## Proteome change in human KOLF2.1J iPSCs after 10 days of neuronal differentiation (1 to 317 of 4763)

Human KOLF2.1J induced pluripotent stem cells were differentiated into neurons, and day 10 cultures are compared with undifferentiated cells. Whole-cell proteomes were measured by label-free FAIMS data-independent acquisition mass spectrometry and quantified library-free.

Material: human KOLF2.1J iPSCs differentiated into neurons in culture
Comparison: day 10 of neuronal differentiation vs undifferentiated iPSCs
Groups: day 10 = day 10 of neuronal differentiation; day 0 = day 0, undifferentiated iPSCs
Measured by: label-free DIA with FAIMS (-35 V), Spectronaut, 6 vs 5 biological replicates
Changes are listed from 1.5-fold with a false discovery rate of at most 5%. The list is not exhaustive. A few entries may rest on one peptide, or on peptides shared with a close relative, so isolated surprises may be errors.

Of 7606 proteins tested, 2407 were higher and 2356 lower in “day 10” than in “day 0”.

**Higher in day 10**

| symbol | accession | protein name | fold | same direction in |
| --- | --- | --- | --- | --- |
| POU4F1 | Q01851 | POU domain, class 4, transcription factor 1 | 23000x | 6/6 |
| CHRNA4 | P43681 | Neuronal acetylcholine receptor subunit alpha-4 | 13000x | 6/6 |
| SYT5 | O00445 | Synaptotagmin-5 | 11000x | 6/6 |
| KIAA0513 | O60268 | Uncharacterized protein KIAA0513 | 11000x | 6/6 |
| PLPPR1 | Q8TBJ4 | Phospholipid phosphatase-related protein type 1 | 9500x | 6/6 |
| SH2D3C | Q8N5H7 | SH2 domain-containing protein 3C | 9400x | 6/6 |
| FBXL2 | Q9UKC9 | F-box/LRR-repeat protein 2 | 7300x | 6/6 |
| SNAP25 | P60880 | Synaptosomal-associated protein 25 | 7300x | 6/6 |
| ZEB1 | P37275 | Zinc finger E-box-binding homeobox 1 | 5900x | 6/6 |
| LGI4 | Q8N135 | Leucine-rich repeat LGI family member 4 | 4200x | 4/4 |
| PSD2 | Q9BQI7 | PH and SEC7 domain-containing protein 2 | 3700x | 6/6 |
| STS | P08842 | Steryl-sulfatase | 3400x | 3/3 |
| INA | Q16352 | Alpha-internexin | 3100x | 6/6 |
| IDUA | P35475 | Alpha-L-iduronidase | 1900x | 6/6 |
| GRIA2 | P42262 | Glutamate receptor 2 | 1900x | 3/3 |
| FRY | Q5TBA9 | Protein furry homolog | 1800x | 6/6 |
| PPFIA2 | O75334 | Liprin-alpha-2 | 1800x | 6/6 |
| KCNT2 | Q6UVM3 | Potassium channel subfamily T member 2 | 1800x | 6/6 |
| GFRA1 | P56159 | GDNF family receptor alpha-1 | 1500x | 6/6 |
| FRMPD1 | Q5SYB0 | FERM and PDZ domain-containing protein 1 | 1400x | 5/5 |
| PCSK2 | P16519 | Neuroendocrine convertase 2 | 1300x | 3/3 |
| ACSL6 | Q9UKU0 | Long-chain-fatty-acid--CoA ligase 6 | 1200x | 6/6 |
| KCNH2 | Q12809 | Voltage-gated inwardly rectifying potassium channel KCNH2 | 970x | 6/6 |
| CARMIL3 | Q8ND23 | Capping protein, Arp2/3 and myosin-I linker protein 3 | 690x | 6/6 |
| XKR4 | Q5GH76 | XK-related protein 4 | 680x | 6/6 |
| PRKG2 | Q13237 | cGMP-dependent protein kinase 2 | 560x | 6/6 |
| PLEKHH3 | Q7Z736 | Pleckstrin homology domain-containing family H member 3 | 550x | 6/6 |
| PLXNA3 | P51805 | Plexin-A3 | 460x | 6/6 |
| FAM171B | Q6P995 | Protein FAM171B | 450x | 6/6 |
| INPP1 | P49441 | Inositol polyphosphate 1-phosphatase | 410x | 6/6 |
| SLIT1 | O75093 | Slit homolog 1 protein | 400x | 4/4 |
| NEFL | P07196 | Neurofilament light polypeptide | 400x | 6/6 |
| SPOCK2 | Q92563 | Testican-2 | 330x | 6/6 |
| CNTN2 | Q02246 | Contactin-2 | 320x | 6/6 |
| DOC2A | Q14183 | Double C2-like domain-containing protein alpha | 320x | 6/6 |
| SYNM | O15061 | Synemin | 300x | 6/6 |
| MAPT | I3L170 | Microtubule-associated protein | 280x | 6/6 |
| TRIM67 | Q6ZTA4 | Tripartite motif-containing protein 67 | 220x | 5/5 |
| AMER2 | Q8N7J2 | APC membrane recruitment protein 2 | 200x | 6/6 |
| TAGLN3 | Q9UI15 | Transgelin-3 | 190x | 6/6 |
| PRKG1 | Q13976 | cGMP-dependent protein kinase 1 | 180x | 6/6 |
| SGSM2 | O43147 | Small G protein signaling modulator 2 | 170x | 6/6 |
| SRCIN1 | Q9C0H9 | SRC kinase signaling inhibitor 1 | 150x | 6/6 |
| DCX | O43602 | Neuronal migration protein doublecortin | 150x | 6/6 |
| EDIL3 | O43854 | EGF-like repeat and discoidin I-like domain-containing protein 3 | 140x | 6/6 |
| C1QTNF4 | Q9BXJ3 | Complement C1q tumor necrosis factor-related protein 4 | 140x | 6/6 |
| ITGA9 | Q13797 | Integrin alpha-9 | 110x | 6/6 |
| DCLK1 | O15075 | Serine/threonine-protein kinase DCLK1 | 110x | 6/6 |
| JUN | P05412 | Transcription factor Jun | 100x | 6/6 |
| RUFY3 | Q7L099 | Protein RUFY3 | 97x | 6/6 |
| THSD7A | Q9UPZ6 | Thrombospondin type-1 domain-containing protein 7A | 92x | 6/6 |
| NECAB2 | Q7Z6G3 | N-terminal EF-hand calcium-binding protein 2 | 92x | 6/6 |
| GAP43 | P17677 | Neuromodulin | 91x | 6/6 |
| PALM | O75781 | Paralemmin-1 | 89x | 6/6 |
| RHOB | P62745 | Rho-related GTP-binding protein RhoB | 85x | 6/6 |
| NAPB | Q9H115 | Beta-soluble NSF attachment protein | 80x | 6/6 |
| DPYSL5 | Q9BPU6 | Dihydropyrimidinase-related protein 5 | 78x | 6/6 |
| SLC4A8 | Q2Y0W8 | Electroneutral sodium bicarbonate exchanger 1 | 78x | 6/6 |
| EBF3 | Q9H4W6 | Transcription factor COE3 | 76x | 6/6 |
| TMOD2 | Q9NZR1 | Tropomodulin-2 | 76x | 6/6 |
| CDH13 | P55290 | Cadherin-13 | 76x | 6/6 |
| SCN3A | Q9NY46 | Sodium channel protein type 3 subunit alpha | 72x | 6/6 |
| THUMPD2 | Q9BTF0 | U6 snRNA (guanine-N(2))-methyltransferase THUMPD2 | 70x | 6/6 |
| CPE | P16870 | Carboxypeptidase E | 70x | 6/6 |
| NCAM1 | P13591 | Neural cell adhesion molecule 1 | 67x | 6/6 |
| SCAMP5 | Q8TAC9 | Secretory carrier-associated membrane protein 5 | 67x | 6/6 |
| WDR24 | Q96S15 | GATOR2 complex protein WDR24 | 65x | 6/6 |
| OTC | P00480 | Ornithine transcarbamylase, mitochondrial | 62x | 6/6 |
| B3GAT2 | Q9NPZ5 | Galactosylgalactosylxylosylprotein 3-beta-glucuronosyltransferase 2 | 61x | 6/6 |
| CADPS | Q9ULU8 | Calcium-dependent secretion activator 1 | 60x | 6/6 |
| PLCL1 | Q15111 | Inactive phospholipase C-like protein 1 | 60x | 6/6 |
| BRSK1 | Q8TDC3 | Serine/threonine-protein kinase BRSK1 | 60x | 6/6 |
| UNC5C | O95185 | Netrin receptor UNC5C | 58x | 6/6 |
| MTCL3 | Q5TF21 | Microtubule cross-linking factor 3 | 58x | 6/6 |
| XKR7 | Q5GH72 | XK-related protein 7 | 56x | 6/6 |
| FSD1L | Q9BXM9 | FSD1-like protein | 56x | 6/6 |
| ZNF708 | P17019 | Zinc finger protein 708 | 54x | 3/3 |
| ELAPOR2 | A8MWY0 | Endosome/lysosome-associated apoptosis and autophagy regulator family member 2 | 54x | 6/6 |
| TUBAL3 | A6NHL2 | Tubulin alpha chain-like 3 | 52x | 6/6 |

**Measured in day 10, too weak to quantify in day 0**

| symbol | accession | description | replicates detected |
| --- | --- | --- | --- |
| ELAVL3 | Q14576 | ELAV-like protein 3 | 6/6 |
| REEP1 | Q9H902 | Receptor expression-enhancing protein 1 | 6/6 |
| ELAVL4 | P26378 | ELAV-like protein 4 | 6/6 |
| SLC18A3 | Q16572 | Vesicular acetylcholine transporter | 6/6 |
| P2RX3 | P56373 | P2X purinoceptor 3 | 6/6 |
| TMEFF2 | Q9UIK5 | Tomoregulin-2 | 6/6 |
| CNRIP1 | Q96F85 | CB1 cannabinoid receptor-interacting protein 1 | 6/6 |
| SLC35F3 | Q8IY50 | Solute carrier family 35 member F3 | 6/6 |
| CELF3 | Q5SZQ8 | CUGBP Elav-like family member 3 | 6/6 |
| CCDC92 | Q53HC0 | Coiled-coil domain-containing protein 92 | 6/6 |
| DACH1 | Q9UI36 | Dachshund homolog 1 | 6/6 |
| DHX58 | Q96C10 | ATP-dependent RNA helicase DHX58 | 6/6 |
| SULT4A1 | Q9BR01 | Sulfotransferase 4A1 | 6/6 |
| CLVS1 | Q8IUQ0 | Clavesin-1 | 6/6 |
| KCNQ2 | O43526 | Potassium voltage-gated channel subfamily KQT member 2 | 6/6 |
| SCD5 | Q86SK9 | Stearoyl-CoA desaturase 5 | 6/6 |
| GOLGA7B | Q2TAP0 | Golgin subfamily A member 7B | 6/6 |
| CPLX1 | O14810 | Complexin-1 | 6/6 |
| GRK5 | P34947 | G protein-coupled receptor kinase 5 | 6/6 |
| VASH1 | Q7L8A9 | Tubulinyl-Tyr carboxypeptidase 1 | 6/6 |
| CPLX2 | Q6PUV4 | Complexin-2 | 6/6 |
| MPP3 | Q13368 | MAGUK p55 subfamily member 3 | 6/6 |
| SCG3 | Q8WXD2 | Secretogranin-3 | 6/6 |
| THSD7B | Q9C0I4 | Thrombospondin type-1 domain-containing protein 7B | 6/6 |
| DPF3 | Q92784 | Zinc finger protein DPF3 | 6/6 |
| DNER | Q8NFT8 | Delta and Notch-like epidermal growth factor-related receptor | 6/6 |
| SLC1A2 | P43004 | Excitatory amino acid transporter 2 | 6/6 |
| CELF4 | Q9BZC1 | CUGBP Elav-like family member 4 | 6/6 |
| TMTC4 | Q5T4D3 | Protein O-mannosyl-transferase TMTC4 | 6/6 |
| CXXC4 | J9JIF5 | CXXC-type zinc finger protein 4 | 6/6 |
| CKM | P06732 | Creatine kinase M-type | 6/6 |
| CDH6 | P55285 | Cadherin-6 | 6/6 |
| APLP1 | P51693 | Amyloid beta precursor like protein 1 | 6/6 |
| ADGRG1 | Q9Y653 | Adhesion G-protein coupled receptor G1 | 6/6 |
| DYRK1B | Q9Y463 | Dual specificity tyrosine-phosphorylation-regulated kinase 1B | 6/6 |
| SV2B | Q7L1I2 | Synaptic vesicle glycoprotein 2B | 6/6 |
| TMEM121B | Q9BXQ6 | Transmembrane protein 121B | 6/6 |
| RTN4RL1 | Q86UN2 | Reticulon-4 receptor-like 1 | 6/6 |
| CACNA1B | Q00975 | Voltage-dependent N-type calcium channel subunit alpha-1B | 6/6 |
| LMTK3 | Q96Q04 | Serine/threonine-protein kinase LMTK3 | 6/6 |
| TMEM132E | Q6IEE7 | Transmembrane protein 132E | 6/6 |
| EBF2 | Q9HAK2 | Transcription factor COE2 | 6/6 |
| MATCAP1 | Q68EN5 | Microtubule-associated tyrosine carboxypeptidase 1 | 6/6 |
| CD47 | Q08722 | Leukocyte surface antigen CD47 | 6/6 |
| DMTN | Q08495 | Dematin | 6/6 |
| SRRM4 | A7MD48 | Serine/arginine repetitive matrix protein 4 | 6/6 |
| PBLD | P30039 | Phenazine biosynthesis-like domain-containing protein | 6/6 |
| MICU3 | Q86XE3 | Calcium uptake protein 3, mitochondrial | 6/6 |
| TSPAN7 | P41732 | Tetraspanin-7 | 6/6 |
| SVIP | Q8NHG7 | Small VCP/p97-interacting protein | 6/6 |
| ATP2B2 | A0A2U3TZI3 | Calcium-transporting ATPase | 6/6 |
| NANOS1 | Q8WY41 | Nanos homolog 1 | 6/6 |
| ASIC4 | Q96FT7 | Acid-sensing ion channel 4 | 6/6 |
| NHLH1/NHLH2 | Q02575 | Helix-loop-helix protein 1 | 6/6 |
| PLCXD2 | Q0VAA5 | PI-PLC X domain-containing protein 2 | 6/6 |
| DUSP4 | Q13115 | Dual specificity protein phosphatase 4 | 6/6 |
| ARSF | P54793 | Arylsulfatase F | 6/6 |
| ADAP1 | O75689 | Arf-GAP with dual PH domain-containing protein 1 | 6/6 |
| CHGB | P05060 | Secretogranin-1 | 6/6 |
| HGSNAT | Q68CP4 | Heparan-alpha-glucosaminide N-acetyltransferase | 6/6 |
| FIGNL2 | A6NMB9 | Fidgetin-like protein 2 | 6/6 |
| PTPRN2 | Q92932 | Receptor-type tyrosine-protein phosphatase N2 | 6/6 |
| ALDH8A1 | Q9H2A2 | 2-aminomuconic semialdehyde dehydrogenase | 6/6 |
| RNF24 | Q9Y225 | RING finger protein 24 | 6/6 |
| SAMD14 | Q8IZD0 | Sterile alpha motif domain-containing protein 14 | 5/6 |
| ST8SIA1 | Q92185 | Alpha-N-acetylneuraminide alpha-2,8-sialyltransferase | 6/6 |
| RGMB | Q6NW40 | Repulsive guidance molecule B | 6/6 |
| ST8SIA2 | Q92186 | Alpha-2,8-sialyltransferase 8B | 5/6 |
| HCN3 | Q9P1Z3 | Potassium/sodium hyperpolarization-activated cyclic nucleotide-gated channel 3 | 6/6 |
| SLFN5 | Q08AF3 | Schlafen family member 5 | 6/6 |
| RIN2 | Q8WYP3 | Ras and Rab interactor 2 | 6/6 |
| DLL4 | Q9NR61 | Delta-like protein 4 | 6/6 |
| TMEM175 | Q9BSA9 | Endosomal/lysosomal proton channel TMEM175 | 6/6 |
| PLPPR2 | Q96GM1 | Phospholipid phosphatase-related protein type 2 | 6/6 |
| ELAPOR1 | Q6UXG2 | Endosome/lysosome-associated apoptosis and autophagy regulator 1 | 6/6 |
| CUEDC1 | Q9NWM3 | CUE domain-containing protein 1 | 6/6 |
| GPM6A | P51674 | Neuronal membrane glycoprotein M6-a | 6/6 |
| FLRT3 | Q9NZU0 | Leucine-rich repeat transmembrane protein FLRT3 | 6/6 |
| CACNG7 | P62955 | Voltage-dependent calcium channel gamma-7 subunit | 5/6 |

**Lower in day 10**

| gene name | accession | protein | fold | same direction in |
| --- | --- | --- | --- | --- |
| RBM47 | A0AV96 | RNA-binding protein 47 | 25000x | 3/3 |
| CDCA3 | Q99618 | Cell division cycle-associated protein 3 | 5100x | 2/2 |
| WDR76 | Q9H967 | WD repeat-containing protein 76 | 4500x | 2/2 |
| PAWR | Q96IZ0 | PRKC apoptosis WT1 regulator protein | 3500x | 2/2 |
| USP6NL | Q92738 | USP6 N-terminal-like protein | 400x | 3/3 |
| NFYC | Q13952 | Nuclear transcription factor Y subunit gamma | 400x | 2/2 |
| CENPO | Q9BU64 | Centromere protein O | 230x | 2/2 |
| TTLL4 | Q14679 | Tubulin monoglutamylase TTLL4 | 190x | 2/2 |
| UACA | Q9BZF9 | Uveal autoantigen with coiled-coil domains and ankyrin repeats | 190x | 2/2 |
| PPFIBP2 | Q8ND30 | Liprin-beta-2 | 150x | 2/2 |
| FAM83B | Q5T0W9 | Protein FAM83B | 100x | 2/2 |
| DPPA4 | Q7L190 | Developmental pluripotency-associated protein 4 | 79x | 6/6 |
| AP1M2 | Q9Y6Q5 | AP-1 complex subunit mu-2 | 76x | 2/2 |
| RPL22L1 | Q6P5R6 | Ribosomal protein eL22-like | 61x | 3/3 |
| POU5F1 | Q01860 | POU domain, class 5, transcription factor 1 | 56x | 4/4 |
| CLDN6 | P56747 | Claudin-6 | 49x | 2/2 |
| DNA2 | P51530 | DNA replication ATP-dependent helicase/nuclease DNA2 | 43x | 3/3 |
| GJA1 | P17302 | Gap junction alpha-1 protein | 42x | 6/6 |
| DSG2 | Q14126 | Desmoglein-2 | 40x | 2/2 |
| TK1 | P04183 | Thymidine kinase, cytosolic | 40x | 2/2 |
| JMJD1C | Q15652 | Probable JmjC domain-containing histone demethylation protein 2C | 40x | 5/5 |
| GINS1 | Q14691 | DNA replication complex GINS protein PSF1 | 37x | 6/6 |
| PDLIM7 | Q9NR12 | PDZ and LIM domain protein 7 | 36x | 2/2 |
| INCENP | Q9NQS7 | Inner centromere protein | 35x | 2/2 |
| ITGA6 | P23229 | Integrin alpha-6 | 34x | 4/4 |
| L1TD1 | Q5T7N2 | LINE-1 type transposase domain-containing protein 1 | 34x | 6/6 |
| ZNF217 | O75362 | Zinc finger protein 217 | 33x | 4/4 |
| TJP2 | Q9UDY2 | Tight junction protein 2 | 32x | 6/6 |
| DLGAP5 | Q15398 | Disks large-associated protein 5 | 31x | 4/4 |
| STXBP2 | Q15833 | Syntaxin-binding protein 2 | 30x | 3/3 |
| P3H3 | Q8IVL6 | Prolyl 3-hydroxylase 3 | 29x | 6/6 |
| APOE | P02649 | Apolipoprotein E | 29x | 6/6 |
| DHFR | P00374 | Dihydrofolate reductase | 28x | 6/6 |
| DSCC1 | Q9BVC3 | Sister chromatid cohesion protein DCC1 | 28x | 2/2 |
| ESRP1 | Q6NXG1 | Epithelial splicing regulatory protein 1 | 27x | 4/4 |
| STX3 | Q13277 | Syntaxin-3 | 27x | 2/2 |
| VRTN | Q9H8Y1 | Vertnin | 27x | 2/2 |
| CIP2A | Q8TCG1 | Protein CIP2A | 26x | 2/2 |
| ARAP1 | Q96P48 | Arf-GAP with Rho-GAP domain, ANK repeat and PH domain-containing protein 1 | 26x | 5/5 |
| RECQL4 | O94761 | ATP-dependent DNA helicase Q4 | 26x | 3/3 |
| TMED3 | Q9Y3Q3 | Transmembrane emp24 domain-containing protein 3 | 25x | 2/2 |
| DNMT3B | Q9UBC3 | DNA (cytosine-5)-methyltransferase 3B | 25x | 6/6 |
| KIF2C | Q99661 | Kinesin-like protein KIF2C | 24x | 2/2 |
| FAM124A | Q86V42 | Protein FAM124A | 24x | 2/2 |
| SALL2 | F5H433 | Sal-like protein 2 | 24x | 6/6 |
| CHAF1A | Q13111 | Chromatin assembly factor 1 subunit A | 22x | 5/5 |
| MCM6 | Q14566 | DNA replication licensing factor MCM6 | 22x | 6/6 |
| CYP2S1 | Q96SQ9 | Cytochrome P450 2S1 | 21x | 5/5 |
| PTPRZ1 | P23471 | Receptor-type tyrosine-protein phosphatase zeta | 21x | 4/4 |
| WDHD1 | O75717 | WD repeat and HMG-box DNA-binding protein 1 | 21x | 5/5 |
| NCAPH | Q15003 | Condensin complex subunit 2 | 20x | 4/4 |
| HELLS | Q9NRZ9 | Lymphoid-specific helicase | 20x | 6/6 |
| MCM3 | P25205 | DNA replication licensing factor MCM3 | 20x | 6/6 |
| CXCL12 | P48061 | Stromal cell-derived factor 1 | 20x | 2/2 |
| SALL4 | Q9UJQ4 | Sal-like protein 4 | 20x | 6/6 |
| PASK | Q96RG2 | PAS domain-containing serine/threonine-protein kinase | 19x | 4/4 |
| HSPG2 | P98160 | Basement membrane-specific heparan sulfate proteoglycan core protein | 19x | 6/6 |
| CALD1 | E7EX44 | Caldesmon 1 | 19x | 6/6 |
| YBX3 | P16989 | Y-box-binding protein 3 | 19x | 6/6 |
| YBX2 | Q9Y2T7 | Y-box-binding protein 2 | 18x | 2/2 |
| NID1 | P14543 | Nidogen-1 | 18x | 6/6 |
| MCM4 | P33991 | DNA replication licensing factor MCM4 | 18x | 6/6 |
| UNG | P13051 | Uracil-DNA glycosylase | 18x | 4/4 |
| CCDC86 | Q9H6F5 | Coiled-coil domain-containing protein 86 | 18x | 5/5 |
| MCM5 | P33992 | DNA replication licensing factor MCM5 | 18x | 6/6 |
| HSPB1 | P04792 | Heat shock protein beta-1 | 18x | 6/6 |
| MCM2 | P49736 | DNA replication licensing factor MCM2 | 18x | 6/6 |
| CDK1 | P06493 | Cyclin-dependent kinase 1 | 17x | 6/6 |
| COL4A2 | P08572 | Collagen alpha-2(IV) chain | 17x | 6/6 |
| QKI | Q96PU8 | KH domain-containing RNA-binding protein QKI | 17x | 5/5 |
| PSME3IP1 | Q9GZU8 | PSME3-interacting protein | 17x | 6/6 |
| TSR3 | Q9UJK0 | 18S rRNA aminocarboxypropyltransferase | 17x | 6/6 |
| PLK1 | P53350 | Serine/threonine-protein kinase PLK1 | 17x | 5/5 |
| STK26 | Q9P289 | Serine/threonine-protein kinase 26 | 16x | 6/6 |
| HMGN2/HMGN3 | P05204 | Non-histone chromosomal protein HMG-17 | 16x | 5/5 |
| TENM2 | Q9NT68 | Teneurin-2 | 16x | 6/6 |
| TOP2A | P11388 | DNA topoisomerase 2-alpha | 15x | 6/6 |
| MCM7 | P33993 | DNA replication licensing factor MCM7 | 15x | 6/6 |
| ZC3HAV1 | Q7Z2W4 | Zinc finger CCCH-type antiviral protein 1 | 15x | 6/6 |

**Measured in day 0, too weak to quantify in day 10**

| gene | protein id | protein name | replicates detected |
| --- | --- | --- | --- |
| EPCAM | P16422 | Epithelial cell adhesion molecule | 5/5 |
| TRIP6 | Q15654 | Thyroid receptor-interacting protein 6 | 5/5 |
| F11R | Q9Y624 | Junctional adhesion molecule A | 5/5 |
| TTK | P33981 | Dual specificity protein kinase TTK | 5/5 |
| FAM162A | Q96A26 | Protein FAM162A | 5/5 |
| TACC3 | Q9Y6A5 | Transforming acidic coiled-coil-containing protein 3 | 5/5 |
| NECAP2 | Q9NVZ3 | Adaptin ear-binding coat-associated protein 2 | 5/5 |
| CCNA2 | P20248 | Cyclin-A2 | 5/5 |
| MASTL | Q96GX5 | Serine/threonine-protein kinase greatwall | 5/5 |
| SPINT1 | O43278 | Kunitz-type protease inhibitor 1 | 5/5 |
| TRIM25 | Q14258 | E3 ubiquitin/ISG15 ligase TRIM25 | 5/5 |
| CDCA7L | Q96GN5 | Cell division cycle-associated 7-like protein | 5/5 |
| SDC4 | P31431 | Syndecan-4 | 5/5 |
| FTL | P02792 | Ferritin light chain | 5/5 |
| AURKA | O14965 | Aurora kinase A | 5/5 |
| NANOGP8/NANOGP1/NANOG | Q6NSW7 | Homeobox protein NANOGP8 | 5/5 |
| DNAJB6 | A0A0J9YX62 | DnaJ heat shock protein family (Hsp40) member B6 | 5/5 |
| PTTG1/PTTG2 | O95997 | Securin | 5/5 |
| ARHGAP8 | P85298 | Rho GTPase-activating protein 8 | 5/5 |
| RAB43 | Q86YS6 | Ras-related protein Rab-43 | 5/5 |
| PACSIN3 | Q9UKS6 | Protein kinase C and casein kinase substrate in neurons protein 3 | 5/5 |
| KCTD14 | Q9BQ13 | BTB/POZ domain-containing protein KCTD14 | 5/5 |
| SORBS3 | O60504 | Vinexin | 5/5 |
| CDCA5 | Q96FF9 | Sororin | 5/5 |
| GRB7 | Q14451 | Growth factor receptor-bound protein 7 | 5/5 |
| FHOD1 | Q9Y613 | FH1/FH2 domain-containing protein 1 | 5/5 |
| PCLAF | Q15004 | PCNA-associated factor | 5/5 |
| LCK | P06239 | Tyrosine-protein kinase Lck | 5/5 |
| DPPA2 | Q7Z7J5 | Developmental pluripotency-associated protein 2 | 5/5 |
| ZSCAN10 | Q96SZ4 | Zinc finger and SCAN domain-containing protein 10 | 5/5 |
| JPH1 | Q9HDC5 | Junctophilin-1 | 5/5 |
| LAD1 | O00515 | Ladinin-1 | 5/5 |
| DESI2 | Q9BSY9 | Deubiquitinase DESI2 | 5/5 |
| ZIC5 | Q96T25 | Zinc finger protein ZIC 5 | 5/5 |
| TWSG1 | Q9GZX9 | Twisted gastrulation protein homolog 1 | 5/5 |
| FBXO5 | Q9UKT4 | F-box only protein 5 | 5/5 |
| CCNB1 | P14635 | G2/mitotic-specific cyclin-B1 | 5/5 |
| TDRP | Q86YL5 | Testis development-related protein | 5/5 |
| AEN | Q8WTP8 | Apoptosis-enhancing nuclease | 5/5 |
| HERC6 | Q8IVU3 | Probable E3 ubiquitin-protein ligase HERC6 | 4/5 |
| OIP5 | O43482 | Protein Mis18-beta | 5/5 |
| TRIM47 | Q96LD4 | E3 ubiquitin-protein ligase TRIM47 | 5/5 |
| RRP36 | Q96EU6 | Ribosomal RNA processing protein 36 homolog | 5/5 |
| UNC93B1 | Q9H1C4 | Protein unc-93 homolog B1 | 5/5 |
| ISG15 | P05161 | Ubiquitin-like protein ISG15 | 5/5 |
| LRAT | O95237 | Lecithin retinol acyltransferase | 5/5 |
| MIS18BP1 | Q6P0N0 | Mis18-binding protein 1 | 5/5 |
| STOM | P27105 | Stomatin | 5/5 |
| CD74 | P04233 | HLA class II histocompatibility antigen gamma chain | 5/5 |
| SOX3 | P41225 | Transcription factor SOX-3 | 5/5 |
| RAB25 | P57735 | Ras-related protein Rab-25 | 5/5 |
| TCF7L2 | Q9NQB0 | Transcription factor 7-like 2 | 5/5 |
| KNSTRN | Q9Y448 | Small kinetochore-associated protein | 5/5 |
| CDCA7 | Q9BWT1 | Cell division cycle-associated protein 7 | 5/5 |
| CDCP1 | Q9H5V8 | CUB domain-containing protein 1 | 5/5 |
| COL6A2 | P12110 | Collagen alpha-2(VI) chain | 5/5 |
| SKP2 | Q13309 | S-phase kinase-associated protein 2 | 5/5 |
| UGT8 | Q16880 | 2-hydroxyacylsphingosine 1-beta-galactosyltransferase | 5/5 |
| POLR3G | O15318 | DNA-directed RNA polymerase III subunit RPC7 | 5/5 |
| PKMYT1 | Q99640 | Membrane-associated tyrosine- and threonine-specific cdc2-inhibitory kinase | 5/5 |
| PIM2 | Q9P1W9 | Serine/threonine-protein kinase pim-2 | 5/5 |
| APOBEC3C | Q9NRW3 | DNA dC->dU-editing enzyme APOBEC-3C | 5/5 |
| MMACHC | Q9Y4U1 | Cyanocobalamin reductase / alkylcobalamin dealkylase | 5/5 |
| KANK2 | Q63ZY3 | KN motif and ankyrin repeat domain-containing protein 2 | 5/5 |
| SAAL1 | Q96ER3 | Protein SAAL1 | 5/5 |
| P3H4 | Q92791 | Endoplasmic reticulum protein SC65 | 5/5 |
| PIMREG | Q9BSJ6 | Protein PIMREG | 5/5 |
| METTL25 | Q8N6Q8 | Probable methyltransferase-like protein 25 | 5/5 |
| SMTN | P53814 | Smoothelin | 5/5 |
| SKA1 | Q96BD8 | SKA complex subunit 1 | 5/5 |
| RNF138 | Q8WVD3 | E3 ubiquitin-protein ligase RNF138 | 5/5 |
| FERMT1 | Q9BQL6 | Fermitin family homolog 1 | 5/5 |
| KRTCAP3 | Q53RY4 | Keratinocyte-associated protein 3 | 5/5 |
| DEPDC1B | Q8WUY9 | DEP domain-containing protein 1B | 5/5 |
| PAIP2 | Q9BPZ3 | Polyadenylate-binding protein-interacting protein 2 | 5/5 |
| PIF1 | Q9H611 | ATP-dependent DNA helicase PIF1 | 5/5 |
| LRR1 | Q96L50 | Leucine-rich repeat protein 1 | 5/5 |
| IGSF1 | Q8N6C5 | Immunoglobulin superfamily member 1 | 5/5 |
| RFWD3 | Q6PCD5 | E3 ubiquitin-protein ligase RFWD3 | 5/5 |
| DUSP16 | Q9BY84 | Dual specificity protein phosphatase 16 | 5/5 |

Neuronal proteins such as GRIA2, the prohormone convertase PCSK2, SULT4A1 and ASIC4 increase. Stem cell proteins (POU5F1, DPPA4, L1TD1), junction proteins and DNA replication factors (GINS1, TK1, DNA2) decrease. Very large folds mark proteins close to the detection limit in one group.